Human ASC/TERT1 adipose-derived mesenchymal stem cells with control shRNA: 14 days of osteogenic induction versus growth medium (rows 1–290 of 1163)

ASC/TERT1 cells are telomerase-immortalized mesenchymal stem cells from human adipose tissue. These cells carry an empty control shRNA vector and served as the control line in a study that silenced the immune receptor TLR10. The cells were either kept in standard growth medium or switched to a commercial osteogenic induction medium for 14 days. All cultures were deprived of serum for the day before harvest, and whole-cell lysates were analysed.

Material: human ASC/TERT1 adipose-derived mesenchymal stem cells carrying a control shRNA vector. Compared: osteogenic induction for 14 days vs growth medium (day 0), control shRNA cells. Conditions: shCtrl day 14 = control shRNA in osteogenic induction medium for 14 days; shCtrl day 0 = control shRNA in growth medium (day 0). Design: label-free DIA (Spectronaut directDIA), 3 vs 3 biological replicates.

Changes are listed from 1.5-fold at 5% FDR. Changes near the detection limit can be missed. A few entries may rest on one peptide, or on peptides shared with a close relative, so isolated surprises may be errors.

Of 6792 proteins tested, 664 were higher and 499 lower in “shCtrl day 14” than in “shCtrl day 0”.

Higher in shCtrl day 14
Gene name	Accession	Protein	Fold change
CRYAB	P02511	Alpha-crystallin B chain	130-fold
ADH1B	P00325	All-trans-retinol dehydrogenase [NAD(+)] ADH1B	48-fold
JAKMIP3	Q5VZ66	Janus kinase and microtubule-interacting protein 3	40-fold
EDIL3	O43854	EGF-like repeat and discoidin I-like domain-containing protein 3	35-fold
CKB	P12277	Creatine kinase B-type	30-fold
ALPL	P05186	Alkaline phosphatase, tissue-nonspecific isozyme	22-fold
GPX7	Q96SL4	Glutathione peroxidase 7	22-fold
SERPINE2	P07093	Glia-derived nexin	21-fold
KRT18	P05783	Keratin, type I cytoskeletal 18	20-fold
SMPDL3A	Q92484	Cyclic GMP-AMP phosphodiesterase SMPDL3A	19-fold
SELENBP1	Q13228	Methanethiol oxidase	18-fold
TAGLN	Q01995	Transgelin	16-fold
CAVIN2	O95810	Caveolae-associated protein 2	16-fold
HTRA1	Q92743	Serine protease HTRA1	15-fold
ITGA11	Q9UKX5	Integrin alpha-11	13-fold
LTBP4	Q8N2S1	Latent-transforming growth factor beta-binding protein 4	13-fold
CAP2	P40123	Adenylyl cyclase-associated protein 2	12-fold
AKR1C3	P42330	Aldo-keto reductase family 1 member C3	12-fold
PPL	O60437	Periplakin	11-fold
PTK2B	Q14289	Protein-tyrosine kinase 2-beta	11-fold
TMT1A	Q9H8H3	Thiol S-methyltransferase TMT1A	10-fold
BGN	P21810	Biglycan	10-fold
PTGS1	P23219	Prostaglandin G/H synthase 1	9.6-fold
ANKRD44	Q8N8A2	Serine/threonine-protein phosphatase 6 regulatory ankyrin repeat subunit B	8.6-fold
SELENOS	Q9BQE4	Selenoprotein S	8.2-fold
BRD1	O95696	Bromodomain-containing protein 1	7.6-fold
ZDHHC4	Q9NPG8	Palmitoyltransferase ZDHHC4	7.5-fold
MT-CO1	P00395	Cytochrome c oxidase subunit 1	7.3-fold
SVEP1	Q4LDE5	Sushi, von Willebrand factor type A, EGF and pentraxin domain-containing protein 1	7.2-fold
POSTN	Q15063	Periostin	7-fold
FHL1	Q13642	Four and a half LIM domains protein 1	6.9-fold
GSTA4	O15217	Glutathione S-transferase A4	6.9-fold
SLC41A1/SLC41A3/SLC41A2	Q8IVJ1	Solute carrier family 41 member 1	6.9-fold
SAMHD1	Q9Y3Z3	Deoxynucleoside triphosphate triphosphohydrolase SAMHD1	6.8-fold
ACADVL	P49748	Very long-chain specific acyl-CoA dehydrogenase, mitochondrial	6.8-fold
APOD	P05090	Apolipoprotein D	6.6-fold
MANBAL	Q9NQG1	Protein MANBAL	6.6-fold
TNS1	Q9HBL0	Tensin-1	6.5-fold
DOLPP1	Q86YN1	Dolichyldiphosphatase 1	6.5-fold
NID1	P14543	Nidogen-1	6.5-fold
MYLK	Q15746	Myosin light chain kinase, smooth muscle	6.4-fold
ANKEF1	Q9NU02	Ankyrin repeat and EF-hand domain-containing protein 1	6.4-fold
PCYOX1L	Q8NBM8	Prenylcysteine oxidase 1-like	6.3-fold
AIFM2	Q9BRQ8	Ferroptosis suppressor protein 1	6.3-fold
PARD3B	Q8TEW8	Partitioning defective 3 homolog B	6.3-fold
SQOR	Q9Y6N5	Sulfide:quinone oxidoreductase, mitochondrial	6.1-fold
DPYD	Q12882	Dihydropyrimidine dehydrogenase [NADP(+)]	6-fold
CSMD2	Q7Z408	CUB and sushi domain-containing protein 2	5.9-fold
SLC25A20	O43772	Mitochondrial carnitine/acylcarnitine carrier protein	5.9-fold
TES	Q9UGI8	Testin	5.8-fold
PBLD	P30039	Phenazine biosynthesis-like domain-containing protein	5.7-fold
HOPX	Q9BPY8	Homeodomain-only protein	5.6-fold
AMPH	P49418	Amphiphysin	5.6-fold
TTPAL	Q9BTX7	Alpha-tocopherol transfer protein-like	5.6-fold
RMDN2	Q96LZ7	Regulator of microtubule dynamics protein 2	5.5-fold
CDIPT	O14735	CDP-diacylglycerol--inositol 3-phosphatidyltransferase	5.4-fold
TBC1D8	O95759	TBC1 domain family member 8	5.3-fold
COL4A2	P08572	Collagen alpha-2(IV) chain	5.3-fold
TBC1D1	Q86TI0	TBC1 domain family member 1	5.2-fold
IFI30	P13284	Gamma-interferon-inducible lysosomal thiol reductase	5.2-fold
ASS1	P00966	Argininosuccinate synthase	5.2-fold
COL4A1	P02462	Collagen alpha-1(IV) chain	5.2-fold
STING1	Q86WV6	Stimulator of interferon genes protein	5.1-fold
TGFBI	Q15582	Transforming growth factor-beta-induced protein ig-h3	5.1-fold
C1orf198	Q9H425	Uncharacterized protein C1orf198	5-fold
NEXN	Q0ZGT2	Nexilin	4.9-fold
CORIN	Q9Y5Q5	Atrial natriuretic peptide-converting enzyme	4.9-fold
UCHL1	P09936	Ubiquitin carboxyl-terminal hydrolase isozyme L1	4.9-fold
CCN2	P29279	CCN family member 2	4.9-fold
GLS	O94925	Glutaminase kidney isoform, mitochondrial	4.8-fold
CISD1	Q9NZ45	CDGSH iron-sulfur domain-containing protein 1	4.8-fold
EEIG1	Q5T9C2	Early estrogen-induced gene 1 protein	4.7-fold
IGFBP4	P22692	Insulin-like growth factor-binding protein 4	4.7-fold
ACADM	P11310	Medium-chain specific acyl-CoA dehydrogenase, mitochondrial	4.7-fold
DDAH2	O95865	Putative hydrolase DDAH2	4.7-fold
HSD17B11	Q8NBQ5	Estradiol 17-beta-dehydrogenase 11	4.7-fold
TMEM17	Q86X19	Transmembrane protein 17	4.7-fold
HNMT	P50135	Histamine N-methyltransferase	4.7-fold
RFT1	Q96AA3	Man(5)GlcNAc(2)-PP-dolichol translocation protein RFT1	4.6-fold
MFGE8	Q08431	Lactadherin	4.6-fold
PIGU	Q9H490	GPI-anchor transamidase component PIGU	4.5-fold
CCDC80	Q76M96	Coiled-coil domain-containing protein 80	4.5-fold
PLIN2	Q99541	Perilipin-2	4.5-fold
ACTA2	P62736	Actin, aortic smooth muscle	4.4-fold
COL6A1	P12109	Collagen alpha-1(VI) chain	4.4-fold
CPT1A	P50416	Carnitine O-palmitoyltransferase 1, liver isoform	4.4-fold
DAB2IP	Q5VWQ8	Disabled homolog 2-interacting protein	4.3-fold
ACAA2	P42765	3-ketoacyl-CoA thiolase, mitochondrial	4.2-fold
ATP1B1	P05026	Sodium/potassium-transporting ATPase subunit beta-1	4.2-fold
ATP8B2	P98198	Phospholipid-transporting ATPase ID	4.2-fold
VSNL1	P62760	Visinin-like protein 1	4.2-fold
SEC61G	P60059	Protein transport protein Sec61 subunit gamma	4.2-fold
ATP5MJ	P56378	ATP synthase F(0) complex subunit j, mitochondrial	4.1-fold
SLC25A19	Q9HC21	Mitochondrial thiamine pyrophosphate carrier	4.1-fold
THBS2	P35442	Thrombospondin-2	4.1-fold
FBLIM1	Q8WUP2	Filamin-binding LIM protein 1	4.1-fold
FABP3	P05413	Fatty acid-binding protein, heart	4.1-fold
ETFDH	Q16134	Electron transfer flavoprotein-ubiquinone oxidoreductase, mitochondrial	4.1-fold
PRKD1	Q15139	Serine/threonine-protein kinase D1	3.9-fold
UQCR11	O14957	Cytochrome b-c1 complex subunit 10	3.9-fold
NQO1	P15559	NAD(P)H dehydrogenase [quinone] 1	3.9-fold
PALLD	Q8WX93	Palladin	3.9-fold
COL6A2	P12110	Collagen alpha-2(VI) chain	3.8-fold
FAIM	Q9NVQ4	Fas apoptotic inhibitory molecule 1	3.8-fold
IGFBP7	Q16270	Insulin-like growth factor-binding protein 7	3.8-fold
GCHFR	P30047	GTP cyclohydrolase 1 feedback regulatory protein	3.7-fold
EXOG	Q9Y2C4	Nuclease EXOG, mitochondrial	3.7-fold
COL8A1	P27658	Collagen alpha-1(VIII) chain	3.7-fold
SVIL	O95425	Supervillin	3.7-fold
APOOL	Q6UXV4	MICOS complex subunit MIC27	3.7-fold
NID2	Q14112	Nidogen-2	3.7-fold
NDUFB7	P17568	NADH dehydrogenase [ubiquinone] 1 beta subcomplex subunit 7	3.7-fold
SIDT2	Q8NBJ9	SID1 transmembrane family member 2	3.7-fold
ASAP3	Q8TDY4	Arf-GAP with SH3 domain, ANK repeat and PH domain-containing protein 3	3.7-fold
MTURN	Q8N3F0	Maturin	3.7-fold
FBN1	P35555	Fibrillin-1	3.6-fold
RHBDD3	Q9Y3P4	Rhomboid domain-containing protein 3	3.6-fold
COX7A2L	O14548	Cytochrome c oxidase subunit 7A2-like, mitochondrial	3.6-fold
ADAMTS1	Q9UHI8	A disintegrin and metalloproteinase with thrombospondin motifs 1	3.6-fold
UQCRQ	O14949	Cytochrome b-c1 complex subunit 8	3.6-fold
CCDC8	Q9H0W5	Coiled-coil domain-containing protein 8	3.6-fold

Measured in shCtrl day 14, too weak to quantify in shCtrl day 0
Gene	Accession	Description	Replicates detected
CLIC3	O95833	Chloride intracellular channel protein 3	3/3
GPX3	P22352	Glutathione peroxidase 3	3/3
DPT	Q07507	Dermatopontin	3/3
SHTN1	A0MZ66	Shootin-1	3/3
CNN1	P51911	Calponin-1	3/3
TSHZ3	Q63HK5	Teashirt homolog 3	3/3
FBXO11	Q86XK2	F-box only protein 11	3/3
LRRC15	Q8TF66	Leucine-rich repeat-containing protein 15	3/3
COL21A1	Q96P44	Collagen alpha-1(XXI) chain	3/3
ADCY6	O43306	Adenylate cyclase type 6	3/3
BST1	Q10588	ADP-ribosyl cyclase/cyclic ADP-ribose hydrolase 2	3/3
CISD3	P0C7P0	CDGSH iron-sulfur domain-containing protein 3, mitochondrial	3/3
CADM3	Q8N126	Cell adhesion molecule 3	3/3
DNMT3L	Q9UJW3	DNA (cytosine-5)-methyltransferase 3-like	3/3
LRRN2	O75325	Leucine-rich repeat neuronal protein 2	3/3
CRIP1	P50238	Cysteine-rich protein 1	3/3
RNF13	O43567	E3 ubiquitin-protein ligase RNF13	3/3
TP53I11	O14683	Tumor protein p53-inducible protein 11	3/3
PDGFD	Q9GZP0	Platelet-derived growth factor D	3/3
ELN	P15502	Elastin	3/3
HSPB8	Q9UJY1	Heat shock protein beta-8	3/3
WDSUB1	Q8N9V3	WD repeat, SAM and U-box domain-containing protein 1	3/3
MEST	Q5EB52	Mesoderm-specific transcript homolog protein	3/3
SPAG1	Q07617	Sperm-associated antigen 1	3/3
KRT8	P05787	Keratin, type II cytoskeletal 8	3/3
MNS1	Q8NEH6	Meiosis-specific nuclear structural protein 1	3/3
CXCL12	P48061	Stromal cell-derived factor 1	3/3
BOK	Q9UMX3	Bcl-2-related ovarian killer protein	3/3
AXL	P30530	Tyrosine-protein kinase receptor UFO	3/3
CARMIL1	Q5VZK9	F-actin-uncapping protein LRRC16A	3/3
TACC2	O95359	Transforming acidic coiled-coil-containing protein 2	3/3
TASP1	Q9H6P5	Threonine aspartase 1	3/3
CPNE8	Q86YQ8	Copine-8	3/3
CP	P00450	Ceruloplasmin	3/3
PRSS23	O95084	Serine protease 23	3/3
CRLF1	O75462	Cytokine receptor-like factor 1	3/3
ACE	P12821	Angiotensin-converting enzyme	3/3
NPRL2	Q8WTW4	GATOR1 complex protein NPRL2	3/3
CYP1B1	Q16678	Cytochrome P450 1B1	3/3
HSD17B3	P37058	17-beta-hydroxysteroid dehydrogenase type 3	3/3
ASPN	Q9BXN1	Asporin	3/3
SOWAHB	A6NEL2	Ankyrin repeat domain-containing protein SOWAHB	3/3
FOXO1	Q12778	Forkhead box protein O1	3/3
RASSF2	P50749	Ras association domain-containing protein 2	3/3
DKK2	Q9UBU2	Dickkopf-related protein 2	3/3
CCSER2	Q9H7U1	Serine-rich coiled-coil domain-containing protein 2	3/3
ACAN	P16112	Aggrecan core protein	3/3
COL8A2	P25067	Collagen alpha-2(VIII) chain	3/3

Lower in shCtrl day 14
Gene	Accession	Protein	Fold change
MX2	P20592	Interferon-induced GTP-binding protein Mx2	19-fold
IFIT3	O14879	Interferon-induced protein with tetratricopeptide repeats 3	9.1-fold
ALDOC	P09972	Fructose-bisphosphate aldolase C	8.7-fold
PLAUR	Q03405	Urokinase plasminogen activator surface receptor	8.3-fold
MT2A	P02795	Metallothionein-2	8.1-fold
IFIT2	P09913	Interferon-induced protein with tetratricopeptide repeats 2	7.9-fold
BCAM	P50895	Basal cell adhesion molecule	7.3-fold
NCAM2	O15394	Neural cell adhesion molecule 2	6.3-fold
IGFBP6	P24592	Insulin-like growth factor-binding protein 6	6.2-fold
ENO2	P09104	Gamma-enolase	6.1-fold
FRAS1	Q86XX4	Extracellular matrix organizing protein FRAS1	5.8-fold
MT1L	Q93083	Metallothionein-1L	5.5-fold
MT1E	P04732	Metallothionein-1E	5.4-fold
IFIT1	P09914	Antiviral innate immune response effector IFIT1	5.4-fold
TFRC	P02786	Transferrin receptor protein 1	5-fold
PSTPIP2	Q9H939	Proline-serine-threonine phosphatase-interacting protein 2	5-fold
CLDN11	O75508	Claudin-11	4.9-fold
P4HA1	P13674	Prolyl 4-hydroxylase subunit alpha-1	4.8-fold
MT1F	P04733	Metallothionein-1F	4.8-fold
GYS1	P13807	Glycogen [starch] synthase, muscle	4.8-fold
IFIH1	Q9BYX4	Interferon-induced helicase C domain-containing protein 1	4.8-fold
BNIP3	Q12983	BCL2/adenovirus E1B 19 kDa protein-interacting protein 3	4.8-fold
MX1	P20591	Interferon-induced GTP-binding protein Mx1	4.7-fold
PBK	Q96KB5	Lymphokine-activated killer T-cell-originated protein kinase	4.7-fold
RACGAP1	Q9H0H5	Rac GTPase-activating protein 1	4.6-fold
SEC14L2	O76054	SEC14-like protein 2	4.6-fold
TIMP1	P01033	Metalloproteinase inhibitor 1	4.5-fold
SOD2	P04179	Superoxide dismutase [Mn], mitochondrial	4.4-fold
VAT1L	Q9HCJ6	Synaptic vesicle membrane protein VAT-1 homolog-like	4.4-fold
NRCAM	Q92823	Neuronal cell adhesion molecule	4.3-fold
DYRK4	Q9NR20	Dual specificity tyrosine-phosphorylation-regulated kinase 4	4.3-fold
C3	P01024	Complement C3	4.1-fold
AVL9	Q8NBF6	Late secretory pathway protein AVL9 homolog	4.1-fold
ITGA2	P17301	Integrin alpha-2	4.1-fold
SLC2A1	P11166	Solute carrier family 2, facilitated glucose transporter member 1	4-fold
MT1X	P80297	Metallothionein-1X	4-fold
RERE	Q9P2R6	Arginine-glutamic acid dipeptide repeats protein	3.8-fold
POLB	P06746	DNA polymerase beta	3.7-fold
CD163	Q86VB7	Scavenger receptor cysteine-rich type 1 protein M130	3.7-fold
PLSCR1	O15162	Phospholipid scramblase 1	3.6-fold
OAS2	P29728	2'-5'-oligoadenylate synthase 2	3.6-fold
ERO1A	Q96HE7	ERO1-like protein alpha	3.5-fold
ARHGAP22	Q7Z5H3	Rho GTPase-activating protein 22	3.5-fold
ZWILCH	Q9H900	Protein zwilch homolog	3.5-fold
PLOD2	O00469	Procollagen-lysine,2-oxoglutarate 5-dioxygenase 2	3.5-fold
NECTIN3	Q9NQS3	Nectin-3	3.4-fold
NRP1	O14786	Neuropilin-1	3.4-fold
RELB	Q01201	Transcription factor RelB	3.4-fold
FAM162A	Q96A26	Protein FAM162A	3.3-fold
P4HTM	Q9NXG6	Transmembrane prolyl 4-hydroxylase	3.2-fold
NMES1	Q9C002	Normal mucosa of esophagus-specific gene 1 protein	3.2-fold
PDLIM3	Q53GG5	PDZ and LIM domain protein 3	3.2-fold
HAPLN1	P10915	Hyaluronan and proteoglycan link protein 1	3.1-fold
KYAT1	Q16773	Kynurenine--oxoglutarate transaminase 1	3.1-fold
DPCD	Q9BVM2	Protein DPCD	3.1-fold
LPXN	O60711	Leupaxin	3.1-fold
DHFR2	Q86XF0	Dihydrofolate reductase 2, mitochondrial	3-fold
EGLN1	Q9GZT9	Egl nine homolog 1	2.9-fold
TSR1	Q2NL82	Pre-rRNA-processing protein TSR1 homolog	2.9-fold
STEEP1	Q9H5V9	STING ER exit protein	2.9-fold
BOLA2	Q9H3K6	BolA-like protein 2	2.9-fold
PDK1	Q15118	[Pyruvate dehydrogenase (acetyl-transferring)] kinase isozyme 1, mitochondrial	2.9-fold
ACYP1	P07311	Acylphosphatase-1	2.9-fold
SMN1	Q16637	Survival motor neuron protein	2.9-fold
CD109	Q6YHK3	CD109 antigen	2.9-fold
MPP7	Q5T2T1	MAGUK p55 subfamily member 7	2.9-fold
HLA-E	P13747	HLA class I histocompatibility antigen, alpha chain E	2.9-fold
BAALC	Q8WXS3	Brain and acute leukemia cytoplasmic protein	2.9-fold
CPNE2	Q96FN4	Copine-2	2.9-fold
C5orf24	Q7Z6I8	UPF0461 protein C5orf24	2.8-fold
MIF	P14174	Macrophage migration inhibitory factor	2.8-fold
HSP90AB4P	Q58FF6	Putative heat shock protein HSP 90-beta 4	2.8-fold
CIT	O14578	Citron Rho-interacting kinase	2.7-fold
IFI44	Q8TCB0	Interferon-induced protein 44	2.7-fold
PGK1	P00558	Phosphoglycerate kinase 1	2.7-fold
REL	Q04864	Proto-oncogene c-Rel	2.7-fold
ISG15	P05161	Ubiquitin-like protein ISG15	2.7-fold
ADIRF	Q15847	Adipogenesis regulatory factor	2.7-fold
CTHRC1	Q96CG8	Collagen triple helix repeat-containing protein 1	2.7-fold
PLAT	P00750	Tissue-type plasminogen activator	2.7-fold
NFKB2	Q00653	Nuclear factor NF-kappa-B p100 subunit	2.7-fold
CTH	P32929	Cystathionine gamma-lyase	2.7-fold
SOX2	P48431	Transcription factor SOX-2	2.7-fold
CA12	O43570	Carbonic anhydrase 12	2.6-fold
NES	P48681	Nestin	2.6-fold
NEDD4	P46934	E3 ubiquitin-protein ligase NEDD4	2.6-fold
P4HA2	O15460	Prolyl 4-hydroxylase subunit alpha-2	2.6-fold
KAT14	Q9H8E8	Cysteine-rich protein 2-binding protein	2.6-fold
RUNX2	Q13950	Runt-related transcription factor 2	2.6-fold
EHD4	Q9H223	EH domain-containing protein 4	2.6-fold
POTEKP	Q9BYX7	Putative beta-actin-like protein 3	2.6-fold
ITGA4	P13612	Integrin alpha-4	2.6-fold
TGFBR2	P37173	TGF-beta receptor type-2	2.6-fold
NUDT3	O95989	Diphosphoinositol polyphosphate phosphohydrolase 1	2.6-fold
SRXN1	Q9BYN0	Sulfiredoxin-1	2.6-fold
HK2	P52789	Hexokinase-2	2.6-fold
CDK17	Q00537	Cyclin-dependent kinase 17	2.5-fold
CCDC188	H7C350	Coiled-coil domain-containing protein 188	2.5-fold
RAMAC	Q9BTL3	RNA guanine-N7 methyltransferase activating subunit	2.5-fold
TNFRSF10B	O14763	Tumor necrosis factor receptor superfamily member 10B	2.5-fold
FABP5	Q01469	Fatty acid-binding protein 5	2.5-fold
SPOUT1	Q5T280	28S rRNA (uridine-N(3))-methyltransferase	2.4-fold
TRAF3	Q13114	TNF receptor-associated factor 3	2.4-fold
RAB11FIP1	Q6WKZ4	Rab11 family-interacting protein 1	2.4-fold
RASA1	P20936	Ras GTPase-activating protein 1	2.4-fold
ALDOA	P04075	Fructose-bisphosphate aldolase A	2.4-fold
FKBP4	Q02790	Peptidyl-prolyl cis-trans isomerase FKBP4	2.4-fold
IRAK3	Q9Y616	Interleukin-1 receptor-associated kinase 3	2.4-fold
WDR54	Q9H977	WD repeat-containing protein 54	2.4-fold
SMYD3	Q9H7B4	Histone-lysine N-methyltransferase SMYD3	2.4-fold
CORO1A	P31146	Coronin-1A	2.4-fold
DNASE1L1	P49184	Deoxyribonuclease-1-like 1	2.4-fold
HCLS1	P14317	Hematopoietic lineage cell-specific protein	2.4-fold
UAP1	Q16222	UDP-N-acetylhexosamine pyrophosphorylase	2.4-fold
ADI1	Q9BV57	Acireductone dioxygenase	2.4-fold
IFT25	Q9Y547	Intraflagellar transport protein 25 homolog	2.3-fold
TRIP13	Q15645	Pachytene checkpoint protein 2 homolog	2.3-fold
TCAF2	A6NFQ2	TRPM8 channel-associated factor 2	2.3-fold
FAR1	Q8WVX9	Fatty acyl-CoA reductase 1	2.3-fold
DCTPP1	Q9H773	dCTP pyrophosphatase 1	2.3-fold
NIFK	Q9BYG3	MKI67 FHA domain-interacting nucleolar phosphoprotein	2.3-fold

The early osteoblast marker alkaline phosphatase (ALPL) rises strongly, along with extracellular matrix and matrix-associated proteins such as biglycan, thrombospondin-2, HTRA1, LTBP4, dermatopontin and collagen XXI. Interferon-stimulated proteins (MX1, MX2, IFIT1–3, IFIH1) and proliferation proteins (PBK, RACGAP1, MCM7) fall. Because the induced cells spent two weeks longer in culture, differences in confluence and culture time are mixed in with the effect of the medium.